**Whole-thymus proteome of Lck-knockout versus wild-type mice**

Lck is a Src-family tyrosine kinase bound to the CD4 and CD8 co-receptors. It starts T-cell receptor signaling by phosphorylating the receptor's ITAM motifs and is needed for normal selection of developing thymocytes. In the study, Lck-deficient T cells proliferated less but formed more effector cells, suggesting that Lck also restrains effector differentiation. Whole thymus from Lck-knockout mice was compared with wild-type thymus by label-free mass spectrometry.

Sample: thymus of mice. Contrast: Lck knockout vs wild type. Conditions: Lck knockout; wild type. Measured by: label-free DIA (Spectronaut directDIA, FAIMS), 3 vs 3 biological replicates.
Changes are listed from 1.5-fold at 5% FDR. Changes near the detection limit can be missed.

Of 7540 proteins compared, 2 were higher and 3 lower in “Lck knockout” than in “wild type”.

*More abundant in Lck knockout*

| symbol | name | fold change | consistent replicates |
| --- | --- | --- | --- |
| Ca14 | Carbonic anhydrase 14 | 6.6x | 3/3 |
| Bst1 | ADP-ribosyl cyclase/cyclic ADP-ribose hydrolase 2 | 5.1x | 3/3 |

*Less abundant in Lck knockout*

| gene | protein | fold change | consistent replicates |
| --- | --- | --- | --- |
| Lck | Proto-oncogene tyrosine-protein kinase LCK | 4.6x | 2/2 |
| Postn | Periostin | 3.7x | 3/3 |
| Chil3 | Chitinase-like protein 3 | 3.5x | 3/3 |

Lck itself is strongly reduced, which confirms the genotype, but it remains measurable in two of the three knockout samples. Apart from Lck, very few proteins differ, most notably higher carbonic anhydrase 14 and Bst1 (CD157). Periostin is an extracellular matrix protein and Chil3 is a myeloid-cell protein, so their lower levels may reflect how much stroma and myeloid tissue each dissected thymus contained rather than an effect of Lck loss.